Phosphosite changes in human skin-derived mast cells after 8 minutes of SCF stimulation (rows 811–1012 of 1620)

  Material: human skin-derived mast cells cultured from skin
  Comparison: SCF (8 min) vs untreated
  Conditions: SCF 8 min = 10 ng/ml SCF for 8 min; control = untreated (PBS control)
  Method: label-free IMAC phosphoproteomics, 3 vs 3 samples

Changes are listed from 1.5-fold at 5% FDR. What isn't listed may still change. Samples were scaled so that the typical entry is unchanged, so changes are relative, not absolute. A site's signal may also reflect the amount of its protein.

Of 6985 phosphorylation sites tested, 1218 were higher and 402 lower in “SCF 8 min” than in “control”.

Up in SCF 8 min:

| gene name | site | protein id | protein | factor | same direction in |
| --- | --- | --- | --- | --- | --- |
| AHNAK | S570 | Q09666 | Neuroblast differentiation-associated protein AHNAK | 4.1x | 3/3 |
| HNRNPK | S116 | P61978 | Heterogeneous nuclear ribonucleoprotein K | 4x | 3/3 |
| DMXL1 | S1908 | Q9Y485 | DmX-like protein 1 | 4x | 3/3 |
| THRAP3 | S575 | Q9Y2W1 | Thyroid hormone receptor-associated protein 3 | 4x | 3/3 |
| SPAG9 | T217 | O60271 | C-Jun-amino-terminal kinase-interacting protein 4 | 4x | 3/3 |
| DOCK5 | S1834 | Q9H7D0 | Dedicator of cytokinesis protein 5 | 4x | 3/3 |
| ABRAXAS2 | S280 | Q15018 | BRISC complex subunit Abraxas 2 | 4x | 3/3 |
| MYO9B | S1253 | Q13459 | Unconventional myosin-IXb | 4x | 2/2 |
| MCUR1 | S95 | Q96AQ8 | Mitochondrial calcium uniporter regulator 1 | 4x | 2/2 |
| IRF2BPL | S69 | Q9H1B7 | Probable E3 ubiquitin-protein ligase IRF2BPL | 4x | 3/3 |
| CHAMP1 | S382 | Q96JM3 | Chromosome alignment-maintaining phosphoprotein 1 | 3.9x | 3/3 |
| KMT2D | S2274 | O14686 | Histone-lysine N-methyltransferase 2D | 3.9x | 3/3 |
| ALG3 | S13 | Q92685 | Dol-P-Man:Man(5)GlcNAc(2)-PP-Dol alpha-1,3-mannosyltransferase | 3.9x | 3/3 |
| HMGXB4 | S497 | Q9UGU5 | HMG domain-containing protein 4 | 3.9x | 3/3 |
| SCRIB | S1394 | A0A0G2JMS7 | Protein scribble homolog | 3.9x | 3/3 |
| EP400P1/EP400 | S304 | Q6ZTU2 | Putative EP400-like protein | 3.9x | 3/3 |
| ACIN1 | S710 | Q9UKV3 | Apoptotic chromatin condensation inducer in the nucleus | 3.9x | 3/3 |
| REPS1 | S709 | Q96D71 | RalBP1-associated Eps domain-containing protein 1 | 3.9x | 3/3 |
| PRRC2A | S1219 | P48634 | Protein PRRC2A | 3.9x | 3/3 |
| CHD2 | S1364 and/or S1365 | O14647 | Chromodomain-helicase-DNA-binding protein 2 | 3.8x | 3/3 |
| SYNRG | S752 | Q9UMZ2 | Synergin gamma | 3.8x | 2/2 |
| RPRD2 | S614 | Q5VT52 | Regulation of nuclear pre-mRNA domain-containing protein 2 | 3.8x | 3/3 |
| RIC1 | S1037 | Q4ADV7 | RAB6A-GEF complex partner protein 1 | 3.8x | 3/3 |
| KIT | S965 | P10721 | Mast/stem cell growth factor receptor Kit | 3.8x | 3/3 |
| NOTCH2 | S1778 | Q04721 | Neurogenic locus notch homolog protein 2 | 3.8x | 2/2 |
| WASF2 | S293 | Q9Y6W5 | Actin-binding protein WASF2 | 3.8x | 3/3 |
| METTL3 | S43 | Q86U44 | N(6)-adenosine-methyltransferase catalytic subunit METTL3 | 3.8x | 3/3 |
| GCSAML | S122 | Q5JQS6 | Germinal center-associated signaling and motility-like protein | 3.8x | 3/3 |
| SIPA1L1 | S288 | O43166 | Signal-induced proliferation-associated 1-like protein 1 | 3.8x | 3/3 |
| GBF1 | S1774 | Q92538 | Golgi-specific brefeldin A-resistance guanine nucleotide exchange factor 1 | 3.8x | 3/3 |
| EIF4B | S445 | P23588 | Eukaryotic translation initiation factor 4B | 3.8x | 3/3 |
| EHBP1L1 | S310 | Q8N3D4 | EH domain-binding protein 1-like protein 1 | 3.7x | 3/3 |
| PHC3 | S801 | E7EX82 | Polyhomeotic-like protein 3 | 3.7x | 3/3 |
| CIC | S1340 | Q96RK0 | Protein capicua homolog | 3.7x | 3/3 |
| ZC3HC1 | S354 | Q86WB0 | Nuclear-interacting partner of ALK | 3.7x | 2/2 |
| ACIN1 | S863 | Q9UKV3 | Apoptotic chromatin condensation inducer in the nucleus | 3.7x | 3/3 |
| MAPRE1 | S155 | Q15691 | Microtubule-associated protein RP/EB family member 1 | 3.7x | 3/3 |
| PLEKHA2 | S194 | Q9HB19 | Pleckstrin homology domain-containing family A member 2 | 3.7x | 3/3 |
| SNAP23 | S161 | O00161 | Synaptosomal-associated protein 23 | 3.7x | 3/3 |
| SASH3 | S42 | O75995 | SAM and SH3 domain-containing protein 3 | 3.7x | 3/3 |
| DBNL | S269 | Q9UJU6 | Drebrin-like protein | 3.7x | 3/3 |
| MLPH | S337 | Q9BV36 | Melanophilin | 3.7x | 3/3 |
| STMN1 | S63 | P16949 | Stathmin | 3.6x | 3/3 |
| SH3BP2 | S416 | P78314 | SH3 domain-binding protein 2 | 3.6x | 3/3 |
| SRRM2 | S1441 | Q9UQ35 | Serine/arginine repetitive matrix protein 2 | 3.6x | 3/3 |
| SASH3 | S349 | O75995 | SAM and SH3 domain-containing protein 3 | 3.6x | 3/3 |
| SUGP2 | S315 | Q8IX01 | SURP and G-patch domain-containing protein 2 | 3.6x | 3/3 |
| ULK1 | S623 | O75385 | Serine/threonine-protein kinase ULK1 | 3.6x | 2/2 |
| IRF2BP2 | S240 | Q7Z5L9 | Interferon regulatory factor 2-binding protein 2 | 3.6x | 2/2 |
| NIBAN1 | S602 | Q9BZQ8 | Protein Niban 1 | 3.6x | 3/3 |
| UBA6 | S36 | A0AVT1 | Ubiquitin-like modifier-activating enzyme 6 | 3.6x | 3/3 |
| INPPL1 | S1003 | O15357 | Inositol polyphosphate phosphatase like 1 | 3.5x | 3/3 |
| GTF2I | S210 | P78347 | General transcription factor II-I | 3.5x | 3/3 |
| AKAP13 | S2398 | Q12802 | A-kinase anchor protein 13 | 3.5x | 3/3 |
| NUP98 | S623 | P52948 | Nuclear pore complex protein Nup98-Nup96 | 3.5x | 3/3 |
| MPRIP | S365 | Q6WCQ1 | Myosin phosphatase Rho-interacting protein | 3.5x | 3/3 |
| RBM33 | S849 | Q96EV2 | RNA-binding protein 33 | 3.5x | 2/2 |
| SYTL2 | S278 | Q9HCH5 | Synaptotagmin-like protein 2 | 3.5x | 3/3 |
| BIN2 | S433 | A0A0A0MT10 | Bridging integrator 2 | 3.5x | 2/2 |
| LTB4R | S337 | Q15722 | Leukotriene B4 receptor 1 | 3.5x | 2/2 |
| SCAF11 | S1169 | Q99590 | Protein SCAF11 | 3.4x | 3/3 |
| EPB41L1 | S441 | Q9H4G0 | Band 4.1-like protein 1 | 3.4x | 3/3 |
| SCRIB | S1367 | A0A0G2JMS7 | Protein scribble homolog | 3.4x | 3/3 |
| EDC4 | S780 | Q6P2E9 | Enhancer of mRNA-decapping protein 4 | 3.4x | 2/2 |
| PRDX6 | T177 | P30041 | Peroxiredoxin-6 | 3.4x | 3/3 |
| HCFC1 | S598 | P51610 | Host cell factor 1 | 3.4x | 3/3 |
| MYCBP2 | S3505 | O75592 | E3 ubiquitin-protein ligase MYCBP2 | 3.4x | 2/2 |

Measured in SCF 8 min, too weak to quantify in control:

| gene name | site | protein id | protein name | replicates detected |
| --- | --- | --- | --- | --- |
| RAI14 | S300 | Q9P0K7 | Ankycorbin | 3/3 |
| DNMBP | S387 | Q6XZF7 | Dynamin-binding protein | 3/3 |
| GATAD2B | S338 | Q8WXI9 | Transcriptional repressor p66-beta | 3/3 |
| MIB2 | S144 | Q96AX9 | E3 ubiquitin-protein ligase MIB2 | 3/3 |
| DDX10 | S831 | Q13206 | Probable ATP-dependent RNA helicase DDX10 | 3/3 |
| CD22 | S729 | P20273 | B-cell receptor CD22 | 3/3 |
| SNIP1 | S54 | Q8TAD8 | Smad nuclear-interacting protein 1 | 3/3 |
| TCEA1 | S81 | A0A1W2PPZ5 | Transcription elongation factor A protein 1 | 3/3 |
| MEF2BNB | S68 | K7ENY0 | Protein MEF2BNB | 3/3 |
| CTDSPL2 | S28 | Q05D32 | CTD small phosphatase-like protein 2 | 3/3 |
| GBF1 | S600 and/or T602 | Q92538 | Golgi-specific brefeldin A-resistance guanine nucleotide exchange factor 1 | 3/3 |
| KIT | S966 | P10721 | Mast/stem cell growth factor receptor Kit | 3/3 |
| HDAC1 | S409 | Q13547 | Histone deacetylase 1 | 3/3 |
| IRS2 | S1174 | Q9Y4H2 | Insulin receptor substrate 2 | 3/3 |
| ZNF652 | S88 | Q9Y2D9 | Zinc finger protein 652 | 3/3 |
| IFNGR1 | S327 | P15260 | Interferon gamma receptor 1 | 3/3 |
| TAF9 | S149 | Q16594 | Transcription initiation factor TFIID subunit 9 | 3/3 |
| SMARCC1 | S357 | Q92922 | SWI/SNF complex subunit SMARCC1 | 3/3 |
| AHNAK2 | S4894 | Q8IVF2 | Protein AHNAK2 | 3/3 |
| WDR33 | S1219 | Q9C0J8 | pre-mRNA 3' end processing protein WDR33 | 3/3 |
| OXR1 | S202 | Q8N573 | Oxidation resistance protein 1 | 3/3 |
| PDS5A | S1186 | Q29RF7 | Sister chromatid cohesion protein PDS5 homolog A | 3/3 |
| ITPKB | S204 | P27987 | Inositol-trisphosphate 3-kinase B | 3/3 |
| IL10RB | S261 | Q08334 | Interleukin-10 receptor subunit beta | 3/3 |
| PML | S512 | P29590 | Protein PML | 3/3 |
| HYCC2 | S508 | Q8IXS8 | Hyccin 2 | 3/3 |
| RPS6KA3 | T365 | P51812 | Ribosomal protein S6 kinase alpha-3 | 3/3 |
| UTP20 | S2601 | O75691 | Small subunit processome component 20 homolog | 3/3 |
| RAP1GAP2 | T49 | Q684P5 | Rap1 GTPase-activating protein 2 | 3/3 |
| SEMA4D | S798 | Q92854 | Semaphorin-4D | 3/3 |
| MECP2 | S313 | P51608 | Methyl-CpG-binding protein 2 | 3/3 |
| TBC1D15 | S70 | Q8TC07 | TBC1 domain family member 15 | 3/3 |
| HSP90AA1 | S252 | P07900 | Heat shock protein HSP 90-alpha | 3/3 |
| SRRM1 | S717 | Q8IYB3 | Serine/arginine repetitive matrix protein 1 | 3/3 |
| SF3B2 | S343 | Q13435 | Splicing factor 3B subunit 2 | 3/3 |
| RLF | S41 | Q13129 | Zinc finger protein Rlf | 3/3 |
| BAD | S99 | Q92934 | Bcl2-associated agonist of cell death | 3/3 |
| ARHGAP9 | S500 | Q9BRR9 | Rho GTPase-activating protein 9 | 3/3 |
| DOCK7 | S896 | Q96N67 | Dedicator of cytokinesis protein 7 | 3/3 |
| KDM3A | S264 | Q9Y4C1 | Lysine-specific demethylase 3A | 3/3 |
| MAST4 | S1779 | O15021 | Microtubule-associated serine/threonine-protein kinase 4 | 3/3 |
| AKAP6 | S204 and/or T208 | Q13023 | A-kinase anchor protein 6 | 3/3 |
| NDRG3 | S331 | Q9UGV2 | Protein NDRG3 | 3/3 |
| RFTN1 | S450 | Q14699 | Raftlin | 3/3 |
| SMARCA4 | S1417 | P51532 | Transcription activator BRG1 | 3/3 |
| STIM2 | S700 | Q9P246 | Stromal interaction molecule 2 | 3/3 |
| AFF1 | S206 | P51825 | AF4/FMR2 family member 1 | 3/3 |
| OGFR | S525 | Q9NZT2 | Opioid growth factor receptor | 3/3 |
| RRP1B | S736 | Q14684 | Ribosomal RNA processing protein 1 homolog B | 3/3 |
| SMC5 | S35 | Q8IY18 | Structural maintenance of chromosomes protein 5 | 3/3 |
| GAB2 | S425 | Q9UQC2 | GRB2-associated-binding protein 2 | 3/3 |
| SOS1 | S1137 | Q07889 | Son of sevenless homolog 1 | 3/3 |
| IRAK1 | S131 | P51617 | Interleukin-1 receptor-associated kinase 1 | 3/3 |
| MAPKAP1 | S319 | Q9BPZ7 | Target of rapamycin complex 2 subunit MAPKAP1 | 3/3 |
| ARID1B | S585 | Q8NFD5 | AT-rich interactive domain-containing protein 1B | 3/3 |
| ARFGEF1 | S1555 | Q9Y6D6 | Brefeldin A-inhibited guanine nucleotide-exchange protein 1 | 3/3 |
| RTF1 | S697 | Q92541 | RNA polymerase-associated protein RTF1 homolog | 3/3 |
| DFFA | S110 | O00273 | DNA fragmentation factor subunit alpha | 3/3 |
| PPP1R12C | S407 | Q9BZL4 | Protein phosphatase 1 regulatory subunit 12C | 3/3 |
| SSH1 | S897 | Q8WYL5 | Protein phosphatase Slingshot homolog 1 | 3/3 |
| USF2 | S155 | Q15853 | Upstream stimulatory factor 2 | 3/3 |
| SH3PXD2A | S474 | H0Y507 | SH3 and PX domain-containing protein 2A | 3/3 |
| ATRX | S703 | P46100 | Transcriptional regulator ATRX | 3/3 |
| AHCTF1 | S1232 | Q8WYP5 | Protein ELYS | 3/3 |
| PLEKHG3 | S1081 | A1L390 | Pleckstrin homology domain-containing family G member 3 | 3/3 |
| CCDC9 | T389 | Q9Y3X0 | Coiled-coil domain-containing protein 9 | 3/3 |
| PEAK3 | S47 | Q6ZS72 | Protein PEAK3 | 3/3 |
| ZYX | S143 | Q15942 | Zyxin | 3/3 |

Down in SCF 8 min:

| symbol | residue | protein id | protein | factor | same direction in |
| --- | --- | --- | --- | --- | --- |
| C7orf43 | S248 | B3KNS5 | Trafficking protein particle complex subunit 14 | 1.9x | 3/3 |
| ZNF407 | S1262 | Q9C0G0 | Zinc finger protein 407 | 1.9x | 3/3 |
| KSR1 | T270 | Q8IVT5 | Kinase suppressor of ras 1 | 1.9x | 3/3 |
| MRGPRX2 | T321 | Q96LB1 | Mas-related G-protein coupled receptor member X2 | 1.9x | 3/3 |
| LMNB1/LMNB2 | S393 | P20700 | Lamin-B1 | 1.9x | 3/3 |
| NCOA7 | S384 | Q8NI08 | Nuclear receptor coactivator 7 | 1.9x | 3/3 |
| VCPIP1 | S747 | Q96JH7 | Deubiquitinating protein VCPIP1 | 1.9x | 3/3 |
| AKAP5 | S178 | P24588 | A-kinase anchor protein 5 | 1.9x | 3/3 |
| CDC42EP4 | S64 | Q9H3Q1 | Cdc42 effector protein 4 | 1.9x | 3/3 |
| RFX1 | S159 | P22670 | MHC class II regulatory factor RFX1 | 1.9x | 3/3 |
| MDM1 | S648 | Q8TC05 | Nuclear protein MDM1 | 1.9x | 3/3 |
| ARFGEF1 | S1569 | Q9Y6D6 | Brefeldin A-inhibited guanine nucleotide-exchange protein 1 | 1.9x | 3/3 |
| FYTTD1 | S23 | Q96QD9 | UAP56-interacting factor | 1.9x | 2/2 |
| RAB44 | S115 | Q7Z6P3 | Ras-related protein Rab-44 | 1.9x | 3/3 |
| DYNC1LI1 | S421 | Q9Y6G9 | Cytoplasmic dynein 1 light intermediate chain 1 | 1.9x | 3/3 |
| SPEN | S2126 | Q96T58 | Msx2-interacting protein | 1.9x | 2/2 |
| HTATSF1 | S714 | O43719 | 17S U2 SnRNP complex component HTATSF1 | 1.9x | 3/3 |
| DOCK10 | T1440 | Q96BY6 | Dedicator of cytokinesis protein 10 | 1.9x | 3/3 |
| LIMA1 | S609 | Q9UHB6 | LIM domain and actin-binding protein 1 | 1.9x | 2/2 |
| STIM1 | S512 | Q13586 | Stromal interaction molecule 1 | 1.9x | 3/3 |
| DGKQ | S26 | P52824 | Diacylglycerol kinase theta | 1.9x | 3/3 |
| RPP38 | S12 | P78345 | Ribonuclease P protein subunit p38 | 1.9x | 3/3 |
| SSR1 | S268 | P43307 | Translocon-associated protein subunit alpha | 1.9x | 3/3 |
| ZDHHC8 | S526 | Q9ULC8 | Palmitoyltransferase ZDHHC8 | 1.9x | 2/2 |
| ETV6 | S271 | P41212 | Transcription factor ETV6 | 1.9x | 3/3 |
| BASP1 | T31 | P80723 | Brain acid soluble protein 1 | 1.9x | 3/3 |
| PCGF1 | S3 | Q9BSM1 | Polycomb group RING finger protein 1 | 1.9x | 3/3 |
| PRKDC | S2612 | P78527 | DNA-dependent protein kinase catalytic subunit | 1.9x | 3/3 |
| TRIM25 | S435 | Q14258 | E3 ubiquitin/ISG15 ligase TRIM25 | 1.8x | 2/2 |
| ITSN1 | S904 | Q15811 | Intersectin-1 | 1.8x | 3/3 |
| TBC1D10B | T148 | Q4KMP7 | TBC1 domain family member 10B | 1.8x | 3/3 |
| SMG9 | S53 | Q9H0W8 | Protein SMG9 | 1.8x | 3/3 |
| ABL1 | S569 | P00519 | Tyrosine-protein kinase ABL1 | 1.8x | 3/3 |
| CD44 | T720 | P16070 | CD44 antigen | 1.8x | 3/3 |
| ANKZF1 | T607 | Q9H8Y5 | Ankyrin repeat and zinc finger domain-containing protein 1 | 1.8x | 2/2 |
| NIPBL | S280 | Q6KC79 | Nipped-B-like protein | 1.8x | 3/3 |
| PRPF40A | S885 | O75400 | Pre-mRNA-processing factor 40 homolog A | 1.8x | 3/3 |
| ZNF521 | S605 | Q96K83 | Zinc finger protein 521 | 1.8x | 3/3 |
| SELPLG | T393 | Q14242 | P-selectin glycoprotein ligand 1 | 1.8x | 3/3 |
| SPTAN1 | S1217 | Q13813 | Spectrin alpha chain, non-erythrocytic 1 | 1.8x | 3/3 |
| TMEM201 | S441 | Q5SNT2 | Transmembrane protein 201 | 1.8x | 3/3 |
| IQGAP2 | S509 | Q13576 | Ras GTPase-activating-like protein IQGAP2 | 1.8x | 3/3 |
| IRF2BP2 | S175 | Q7Z5L9 | Interferon regulatory factor 2-binding protein 2 | 1.8x | 3/3 |
| CREB1 | S128 | P16220 | Cyclic AMP-responsive element-binding protein 1 | 1.8x | 3/3 |
| PEAK1 | S1036 | Q9H792 | Inactive tyrosine-protein kinase PEAK1 | 1.8x | 2/2 |
| TJAP1 | S320 | Q5JTD0 | Tight junction-associated protein 1 | 1.8x | 3/3 |
| ZNF318 | S2101 | Q5VUA4 | Zinc finger protein 318 | 1.8x | 3/3 |
| CARHSP1 | S32 | Q9Y2V2 | Calcium-regulated heat-stable protein 1 | 1.8x | 3/3 |
| TEKT5 | S113 and/or T116 and/or S119 | Q96M29 | Tektin-5 | 1.8x | 3/3 |
| CLIP1 | S147 | P30622 | CAP-Gly domain-containing linker protein 1 | 1.8x | 3/3 |
| DAW1 | S78 and/or T81 and/or Y83 | Q8N136 | Dynein assembly factor with WDR repeat domains 1 | 1.8x | 3/3 |
| PSD4 | S143 | Q8NDX1 | PH and SEC7 domain-containing protein 4 | 1.8x | 3/3 |
| ZDHHC5 | S554 | Q9C0B5 | Palmitoyltransferase ZDHHC5 | 1.8x | 3/3 |
| NBEA | S1321 | Q8NFP9 | Neurobeachin | 1.8x | 2/2 |
| PI4K2A | S47 | Q9BTU6 | Phosphatidylinositol 4-kinase type 2-alpha | 1.7x | 3/3 |
| PPP1R3D | S74 | O95685 | Protein phosphatase 1 regulatory subunit 3D | 1.7x | 3/3 |
| UBR4 | S2719 | Q5T4S7 | E3 ubiquitin-protein ligase UBR4 | 1.7x | 3/3 |
| C2CD2L | S660 | O14523 | Phospholipid transfer protein C2CD2L | 1.7x | 3/3 |
| DOCK11 | T1352 | Q5JSL3 | Dedicator of cytokinesis protein 11 | 1.7x | 3/3 |
| FCHO2 | S403 | Q0JRZ9 | F-BAR domain only protein 2 | 1.7x | 3/3 |
| MSL3 | S400 | Q8N5Y2 | Male-specific lethal 3 homolog | 1.7x | 3/3 |
| ARAF | S257 | P10398 | Serine/threonine-protein kinase A-Raf | 1.7x | 2/2 |
| FAM83H | S523 | Q6ZRV2 | Protein FAM83H | 1.7x | 3/3 |
| FOXK1 | T436 | P85037 | Forkhead box protein K1 | 1.7x | 3/3 |
| FRMD4B | S778 | Q9Y2L6 | FERM domain-containing protein 4B | 1.7x | 2/2 |
| SRP19 | S135 | P09132 | Signal recognition particle 19 kDa protein | 1.7x | 3/3 |
| NBEAL2 | S1301 | Q6ZNJ1 | Neurobeachin-like protein 2 | 1.7x | 3/3 |